mrnC – Mini-ribonuclease 3, Enterococcus faecalis

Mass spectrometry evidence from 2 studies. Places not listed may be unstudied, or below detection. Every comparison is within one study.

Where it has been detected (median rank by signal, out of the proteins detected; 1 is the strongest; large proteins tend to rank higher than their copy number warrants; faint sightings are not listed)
  biofilm (Proteus mirabilis with Escherichia coli with Enterococcus faecalis) [no. 1200 of 5700 (1 study)]
  biofilm (Proteus mirabilis with Enterococcus faecalis) [no. 1700 of 5000 (1 study)]
  cultured cells [no. 1000 of 1700 (1 study)]